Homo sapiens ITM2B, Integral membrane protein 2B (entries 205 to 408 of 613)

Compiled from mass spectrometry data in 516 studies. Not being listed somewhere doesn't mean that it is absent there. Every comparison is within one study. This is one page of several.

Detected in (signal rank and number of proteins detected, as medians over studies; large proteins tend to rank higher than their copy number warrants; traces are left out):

HPAC cells — rank 3600 of 6100 (1 study)
astrocytes (Homo sapiens with Human immunodeficiency virus 1 with Severe acute respiratory syndrome coronavirus 2) — rank 3400 of 5600 (1 study)
iPSC-derived endothelial cells — rank 3800 of 6700 (1 study)
Flp-In T-REx 293 cells — rank 4200 of 8300 (1 study)
HFFF-TERT fibroblasts — rank 3700 of 6400 (2 studies, 2700 to 4600)
A549-hACE2 cells (Homo sapiens with Severe acute respiratory syndrome coronavirus 2) — rank 3800 of 6700 (1 study)
HEL cells — rank 3400 of 5500 (1 study)
subcutaneous adipose tissue — rank 3200 of 4800 (2 studies, 2600 to 3800)
stem cell-derived islets — rank 3200 of 4700 (1 study)
frontal cortex — rank 3300 of 5100 (2 studies, 2100 to 4600)
bone marrow mesenchymal stromal cells — rank 3600 of 5800 (1 study)
OVCAR-3 cells — rank 4000 of 7300 (1 study)
BT-474 cells — rank 4200 of 7700 (2 studies, 3100 to 5200)
iPSC-derived retinal pigment epithelium — rank 4100 of 7600 (1 study)
HFFF-TERT fibroblasts (Homo sapiens with Vaccinia virus) — rank 4000 of 6900 (2 studies, 2400 to 5600)
AGS cells — rank 3800 of 6400 (2 studies, 3400 to 4200)
SK-N-BE(2)-C cells — rank 3300 of 4700 (1 study)
enteroids — rank 3800 of 6300 (1 study)
astrocytes (Homo sapiens with Severe acute respiratory syndrome coronavirus 2) — rank 3600 of 5600 (1 study)
prefrontal cortex — rank 4400 of 8500 (1 study)
MV4-11 cells — rank 4300 of 8100 (2 studies, 2700 to 6000)
renal proximal tubular epithelial cells — rank 4200 of 7500 (1 study)
A-498 cells — rank 4200 of 7400 (1 study)
dermal microvascular endothelial cells — rank 4000 of 6700 (2 studies, 3400 to 4500)
OCI-Ly1 cells — rank 4300 of 7900 (1 study)
MCF10A cells — rank 4000 of 6800 (4 studies, 3200 to 5000)
renal proximal tubular epithelial cells (Homo sapiens with BK polyomavirus) — rank 4200 of 7500 (1 study)
NCI-H1568 cells — rank 4100 of 7200 (1 study)
KM12C cells — rank 4000 of 6800 (1 study)
colorectal tumor — rank 4900 of 10000 (1 study)
neural stem cells — rank 4500 of 8400 (2 studies, 4100 to 4900)
SIG-M5 cells — rank 3700 of 5800 (1 study)
OV231 cells — rank 4200 of 7200 (1 study)
KG-1a cells — rank 3800 of 6000 (1 study)
SW480 cells — rank 4300 of 7700 (4 studies, 4200 to 5600)
mesenchymal stem cells — rank 4100 of 6800 (1 study)
low-grade serous ovarian carcinoma cell lines — rank 3700 of 5500 (1 study)
iPSC-derived microglia — rank 4000 of 6500 (1 study)
cortical organoids — rank 3900 of 6100 (1 study)
GP2d cells — rank 4000 of 6200 (1 study)
tumor pericytes — rank 3800 of 5600 (1 study)
stem cell-derived cerebral organoids — rank 3800 of 5600 (1 study)
kidney tubular epithelial cells — rank 4900 of 9200 (1 study)
induced pluripotent stem cells — rank 4500 of 7900 (10 studies, middle half 3800 to 4800)
Jurkat cells — rank 4700 of 8400 (3 studies, 3400 to 4700)
lung — rank 4600 of 8300 (2 studies, 3500 to 5800)
HAP1 cells — rank 4400 of 7400 (6 studies, 1900 to 5500)
umbilical vein endothelial cells — rank 3900 of 5900 (2 studies, 3400 to 4400)
bronchial epithelial cells (Homo sapiens with Severe acute respiratory syndrome-related coronavirus) — rank 3800 of 5400 (1 study)
A549 cells — rank 4200 of 6500 (9 studies, middle half 3800 to 5100)
U-87 MG cells — rank 4500 of 7400 (1 study)
iPSC-derived cardiac cells — rank 4300 of 6800 (1 study)
HL-60 cells — rank 3900 of 5700 (1 study)
cancer cell lines — rank 4200 of 6600 (1 study)
EA.hy926 cells — rank 4600 of 7900 (2 studies, 4200 to 5100)
fibroblasts (Homo sapiens with Human betaherpesvirus 5) — rank 4300 of 6900 (1 study)
KM12SM cells — rank 4300 of 6700 (1 study)
HEK293 Flp-In cells — rank 4800 of 8400 (1 study)
cancer-associated fibroblasts — rank 4200 of 6400 (1 study)
HT-29 cells — rank 5100 of 9400 (2 studies, 4500 to 5700)
T-REx-293 cells — rank 5000 of 8900 (1 study)
cervical squamous cell carcinoma cells — rank 4200 of 6300 (1 study)
midbrain organoids — rank 4200 of 6300 (1 study)
lentoid bodies — rank 4900 of 8700 (1 study)
A549 cells (Homo sapiens with Simian adenovirus Y25 with Severe acute respiratory syndrome coronavirus 2) — rank 4200 of 6400 (1 study)
KG-1 cells — rank 4100 of 6000 (1 study)
SKM-1 cells — rank 4100 of 6000 (1 study)
Kasumi-1 cells — rank 4100 of 5900 (1 study)
SET-2 cells — rank 4100 of 5900 (1 study)
iPSC-derived neural cells — rank 4900 of 8300 (1 study)
1BR3-hTERT cells — rank 4600 of 7400 (1 study)
kidney cortex — rank 4200 of 6200 (1 study)
pancreatic islets — rank 4500 of 6900 (1 study)
SKOV3-IP1 cells — rank 4300 of 6300 (1 study)
MDA-MB-468 cells — rank 4900 of 8200 (2 studies, 3300 to 6500)
MCF-7 cells — rank 4800 of 7800 (8 studies, middle half 3600 to 5100)
LS180 cells — rank 5700 of 11000 (1 study)
BT-20 cells — rank 4900 of 8100 (1 study)
MOLT-4 cells — rank 4300 of 6100 (1 study)
T47D cells — rank 4300 of 6200 (2 studies, 3900 to 4800)
mesangial cells — rank 4600 of 6800 (1 study)
pericytes (Homo sapiens with Severe acute respiratory syndrome coronavirus 2) — rank 4500 of 6500 (1 study)
MEG-01 cells — rank 4800 of 7400 (1 study)
pancreas — rank 4400 of 6400 (1 study)
MIA PaCa-2 cells — rank 4900 of 7700 (2 studies, 3900 to 5800)
OECM-1 cells — rank 4600 of 6700 (1 study)
lymphoma cell lines — rank 5300 of 9100 (1 study)
HCT116 cells — rank 4900 of 7500 (2 studies, 4500 to 5200)
skin fibroblasts — rank 4900 of 7300 (2 studies, 3500 to 6200)
cultured breast cell line — rank 4700 of 6900 (1 study)
A431 cells — rank 5100 of 8000 (2 studies, 4700 to 5500)
RKO cells — rank 4900 of 7400 (1 study)
giant cell tumor of bone cells — rank 4900 of 7000 (1 study)
leukemic stem/progenitor cells — rank 5100 of 7800 (1 study)
cultured cancer cells — rank 5300 of 8300 (1 study)
liver metastasis — rank 4900 of 7000 (1 study)
THP-1 macrophages (Homo sapiens with Vaccinia virus) — rank 5000 of 7200 (1 study)
HEK293T cells — rank 5100 of 7600 (4 studies, 2600 to 5800)
LS1034 cells — rank 5200 of 7900 (1 study)
RD cells — rank 5200 of 7700 (2 studies, 3500 to 6900)
JJN-3 cells — rank 5500 of 8400 (1 study)
T-ALL cells — rank 5100 of 7500 (1 study)
NALM-6 cells — rank 5400 of 8100 (1 study)
urothelial cells — rank 5200 of 7500 (1 study)
iPSC-derived astrocytes (Homo sapiens with JC polyomavirus) — rank 5300 of 7600 (1 study)
embryoid bodies — rank 6100 of 9500 (1 study)
PANC-1 cells — rank 5800 of 8400 (1 study)
A549 cells (Homo sapiens with Influenza A virus) — rank 5900 of 8600 (1 study)
Merkel cell carcinoma xenograft tumor (Homo sapiens with Mus musculus) — rank 6600 of 11000 (1 study)
SK-MEL-28 cells — rank 7400 of 11000 (1 study)

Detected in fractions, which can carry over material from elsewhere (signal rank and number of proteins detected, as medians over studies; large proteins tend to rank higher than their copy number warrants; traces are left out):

vascular smooth muscle cells, extracellular vesicles — rank 110 of 3900 (1 study)
myoblasts, membranes — rank 130 of 3000 (1 study)
MRC-5 cells, membranes — rank 120 of 2800 (1 study)
HaCaT cells, culture medium — rank 99 of 1300 (1 study)
ARPE-19 cells, extracellular vesicles — rank 180 of 1700 (1 study)
iPSC-derived astrocytes, culture medium — rank 280 of 3100 (1 study)
aqueous humor, depleted of abundant proteins — rank 120 of 530 (1 study)
N/TERT keratinocytes, cell surface — rank 280 of 2800 (1 study)
LNCaP cells, extracellular vesicles — rank 350 of 3800 (1 study)
BxPC-3 cells, culture medium — rank 310 of 2600 (1 study)
JEG-3 cells, extracellular vesicles — rank 250 of 1600 (1 study)
urine, extracellular vesicles — rank 260 of 1700 (7 studies, 130 to 800)
SW480 cells, culture medium — rank 470 of 5100 (1 study)
iPSC-derived cardiomyocytes, culture medium — rank 270 of 1500 (1 study)
SK-N-BE(2)-C cells, plasma membrane — rank 520 of 4900 (1 study)
stem cells from human exfoliated deciduous teeth, culture medium — rank 350 of 2100 (1 study)
JEG-3 cells, extracellular vesicles (Homo sapiens with Zika virus) — rank 310 of 1600 (1 study)
amniotic fluid, depleted of abundant proteins (Homo sapiens with Human cytomegalovirus) — rank 240 of 960 (1 study)
MDA-MB-231 cells, extracellular vesicles — rank 330 of 1800 (3 studies, 33 to 400)
bone marrow mesenchymal stromal cells, culture medium — rank 350 of 1900 (1 study)
cerebrospinal fluid, extracellular vesicles — rank 300 of 1300 (1 study)
pancreatic stellate cells, culture medium — rank 320 of 1100 (1 study)
colorectal cancer cell lines, culture medium — rank 610 of 4100 (1 study)
ARPE-19 cells, late endosomes — rank 470 of 2400 (1 study)
HEK293T cells, lysosomes — rank 570 of 2700 (1 study)
ARPE-19 cells, early endosomes — rank 560 of 2600 (1 study)
NB-EBC1 cells, plasma membrane — rank 810 of 5000 (1 study)
WI-26 fibroblasts, culture medium — rank 510 of 2000 (1 study)
MIHA cells, extracellular vesicles — rank 520 of 1800 (1 study)
colorectal cancer organoids, culture medium — rank 770 of 3700 (1 study)
MDA-MB-231 cells, culture medium — rank 690 of 3000 (1 study)
Man-13 embryonic stem cells, culture medium — rank 620 of 2300 (1 study)
dental pulp stem cells, culture medium — rank 620 of 2300 (1 study)
pancreatic ductal adenocarcinoma cells, secretome — rank 830 of 3100 (1 study)
Kelly cells, plasma membrane — rank 860 of 3400 (1 study)
NBL-S cells, plasma membrane — rank 1100 of 4800 (1 study)
neuroblastoma xenograft, plasma membrane — rank 980 of 4000 (1 study)
induced pluripotent stem cells, mitochondria-enriched membranes — rank 920 of 3300 (1 study)
pancreatic cancer cell lines, culture medium — rank 1100 of 4100 (1 study)
cancer-associated fibroblasts, culture medium — rank 1100 of 4100 (1 study)
HBEC34-KT cells, culture medium — rank 1300 of 5000 (1 study)
LS1034 cells, culture medium — rank 1400 of 5700 (1 study)
NGP cells, plasma membrane — rank 1400 of 5500 (1 study)
rhabdomyosarcoma cells, membranes — rank 1300 of 4500 (1 study)
SH-SY5Y cells, plasma membrane — rank 1400 of 4600 (1 study)
engineered vascular tissue, ECM-enriched extract (guanidine) — rank 1900 of 7800 (1 study)
A549 cells, early endosomes (Homo sapiens with Influenza A virus) — rank 2200 of 7400 (1 study)

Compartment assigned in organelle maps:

Golgi apparatus, including endosome and lysosome — HCC827 cells, MCF7 cells, NCI-H322 cells, U251 cells
plasma membrane — U2OS cells, HEK293 cells, THP-1 cells

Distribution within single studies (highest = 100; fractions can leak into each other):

kidney cancer cell lines 100, upper aerodigestive tract cancer cell lines 51, central nervous system cancer cell lines 46, pancreas cancer cell lines 40, down to haematopoietic and lymphoid cancer cell lines 13
HCC1569 cells 100, BT-549 cells 82, HCC70 cells 28, HCC1954 cells 23, down to HCC1187 cells 19
CAL-51 cells 100, HCC1143 cells 55, HCC1419 cells 45, SUM149PT cells 43, down to T47D cells 27
BT-549 cells 100, MDA-MB-453 cells 28, MDA-MB-231 cells 22, HCC1937 cells 18, down to HCC2157 cells 12
hepatic stellate cells 100, liver sinusoidal endothelial cells 17, hepatocytes 3, Kupffer cells 3
TOM-1 cells cell surface 100, SUP-B15 cells cell surface 44, REH cells cell surface 43, RS4;11 cells cell surface 42, down to SEM cells cell surface 28
SK-MEL-3 cells 100, G-361 cells 55, SK-MEL-1 cells 50, SH-4 cells 13, down to A375 cells 8
COG-LL-317 cells 100, KARPAS-45 cells 48, CCRF-HSB-2 cells 40, COG-LL-332h cells 38, down to SEM cells 10
COR-L24 cells 100, SU.86.86 cells 18, TT cells 12, KYSE-270 cells 10
Caco-2 cells membranes 100, PNT2 cells membranes 30
CAL-33 cells 100, SK-N-AS cells 28, Jurkat cells 22, HEK293T cells 14
PLC/PRF/5 cells 100, Huh7 cells 62, HuH-6 cells 15, SNU-387 cells 12, down to Hep3B cells 1
AsPC-1 cells 100, Panc 10.05 cells 96, HPAC cells 76, SW1990 cells 26, down to PANC-1 cells 9
PLC/PRF/5 cells 100, Huh7 cells 63, Huh-6 cells 15, SNU-387 cells 12, down to Hep3B cells 1
GIN31 cells membranes 100, GIN8 cells membranes 31, GIN28 cells membranes 24, astrocytes membranes 9
CaOV3 cells 100, KURAMOCHI cells 46, SK-OV-3 cells 40, IGROV1 cells 17, down to ES-2 cells 4
BT-549 cells 100, MDA-MB-231 cells 64, MCF10A cells 4
fractions of MDA-MB-231 cells: blebbisomes 100, small extracellular vesicles 71, motile vesicles 40, large extracellular vesicles 24

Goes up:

human 1BR3-hTERT immortalized fibroblasts; 6 Gy irradiation (48 h) vs untreated, in PBRM1 knockout cells: 1.4x (n=2)
human 22Rv1 prostate cancer cells; long-term zinc treatment vs untreated: 40x (n=3)
human A375 melanoma cells; vemurafenib (24 h) vs untreated: 1.7x (n=3)
human A549 lung epithelial cells carrying an ISG15-promoter Renilla reporter (AIR cells); IFN-beta deltaS13 10x vs mock: 1.7x (n=3)
human A673 Ewing sarcoma cells with doxycycline-inducible EWSR1-FLI1 shRNA; doxycycline-induced EWSR1-FLI1 knockdown vs untreated: 2.4x (n=3)
human acute myeloid leukaemia cells; TGS1 knockdown vs control shRNA: 2.4x (n=3)
extracellular vesicles isolated from human amniotic fluid; term vs second trimester gestation: 2x (n=6)
primary B cells isolated from human peripheral blood and cultured; EBV infection (28 days) vs uninfected: 2.8x (n=3)
human BE(2)-C neuroblastoma cells; metabolite adjuvants vs without adjuvants: 1.5x (n=3)
chromatin fraction of human BLaER1 cells; 24 h after induction vs uninduced, both DMSO vehicle: 3.6x (n=3)
purified blood neutrophil granulocytes from humans; leukocyte adhesion deficiency vs healthy: 2.6x (n=3)
cultured human brain endothelial cells; interferon gamma vs untreated: 1.6x (n=3)
human BT-12 atypical teratoid/rhabdoid tumor cells; KIF3A knockdown vs control siRNA: 1.6x (n=4)
human BT-549 breast cancer cells vs human MCF-10A breast epithelial cells; BT-549 triple-negative breast cancer cells vs non-tumorigenic MCF-10A cells: 24x (n=9)
primary human CD4 T cells; 1000 U interferon-beta vs vehicle at time point 7: 1.9x (n=4)
primary human intrahepatic cholangiocytes grown in culture; 3 µM Compound X (18 h) vs DMSO vehicle: 2.7x (n=3)
primary human coronary artery endothelial cells cultured for 7 days; 1% O2 vs 20% O2 for 7 days: 8x (n=5)
10-week cortical organoids differentiated from human induced pluripotent stem cells vs human induced pluripotent stem cells (UCLiOO017-A-1 line); cortical organoids (IDMA medium) vs undifferentiated iPSCs: quantified only in IDMA organoid (n=3)
10-week cortical organoids differentiated from human induced pluripotent stem cells vs human induced pluripotent stem cells (UCLiOO017-A-1 line); cortical organoids (BrainPhys medium) vs undifferentiated iPSCs: quantified only in BrainPhys organoid (n=3)
cultured human cells; covalent PIN1 inhibitor CL41 vs DMSO: 2x (n=2)
cultured human cells; covalent PIN1 inhibitor CL71 vs DMSO: 1.4x (n=2)
cultured human cells (FamC set); Torin plus ATR inhibitor vs Torin alone: 3.6x (n=4)
cultured human cells (FamB set); Torin plus ATR inhibitor vs Torin alone: 3.9x (n=4)
cultured human cells; STM METTL3 inhibitor vs DMSO: 1.5x (n=4)
human EW-1 Ewing sarcoma cells with doxycycline-inducible EWSR1-FLI1 shRNA; doxycycline-induced EWSR1-FLI1 knockdown vs untreated: 2.2x (n=3)
microdissected parenchymal regions of pancreas from pancreatic ductal adenocarcinoma patients; neoplastic parenchyma vs histologically healthy acinar parenchyma: 2.9x (n=9)
human Hap1 cells; chloroquine vs untreated: 13x (n=2)